Signal recognition particle receptor subunit beta (MJJ3.7), Arabidopsis thaliana

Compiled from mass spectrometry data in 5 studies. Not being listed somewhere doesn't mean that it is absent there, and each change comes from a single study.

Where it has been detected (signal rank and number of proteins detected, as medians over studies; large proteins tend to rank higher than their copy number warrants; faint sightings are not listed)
* seed  rank 1900 of 7800 (1 study)
* whole plant  rank 3000 of 10000 (1 study)
* mature pollen  rank 2200 of 3700 (1 study)
* seedling  rank 4700 of 6800 (1 study)

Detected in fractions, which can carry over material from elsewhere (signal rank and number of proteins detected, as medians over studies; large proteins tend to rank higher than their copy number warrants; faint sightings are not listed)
* seed, polysomes  rank 880 of 5300 (1 study)
* seed, monosomes  rank 1800 of 6300 (1 study)

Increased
* seeds of Arabidopsis thaliana accession Cvi-0 vs seeds of Arabidopsis thaliana accession Col-0 | Cvi-0 vs Col-0, imbibed seeds, monosomal fraction | 3.5x (n=3)